Title: Free amino acids in human skeletal muscle biopsies from patients without cancer

Skeletal muscle was sampled from patients without cancer who were undergoing abdominal surgery. The biopsies were banked for pancreatic cancer cachexia research and serve as that study's controls. Free amino acids and related small amines were measured in the muscle tissue with a targeted LC-MS/MS panel.

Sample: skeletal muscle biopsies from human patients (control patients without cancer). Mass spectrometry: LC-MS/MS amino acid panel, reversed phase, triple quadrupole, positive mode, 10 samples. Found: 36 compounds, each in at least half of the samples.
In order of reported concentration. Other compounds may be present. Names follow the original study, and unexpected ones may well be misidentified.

1. Glutamine
2. Taurine
3. Carnosine
4. Alanine
5. Glycine
6. Lysine
7. Glutamic acid
8. Proline
9. Arginine
10. Histidine
11. Threonine
12. Serine
13. Valine
14. Asparagine
15. Leucine
16. Ornithine
17. Aspartic acid
18. Phosphoethanolamine
19. beta-Alanine
20. Tyrosine
21. Phenylalanine
22. Isoleucine
23. Citrulline
24. 2-Aminobutyric acid
25. Anserine
26. Methionine
27. Hydroxyproline
28. 2-Aminoadipic acid
29. Tryptophan
30. Ethanolamine
31. 3-Methylhistidine
32. Sarcosine
33. 3-Aminoisobutyric acid
34. 4-Aminobutyric acid
35. allo-Isoleucine
36. Cystine

Glutamine leads the list, followed by taurine and carnosine, which is typical of skeletal muscle. Muscle stores large amounts of glutamine, and carnosine is a histidine-containing dipeptide that buffers acid in fast-twitch fibres. Alanine and glycine rank next, while essential amino acids such as leucine and tryptophan sit well below them.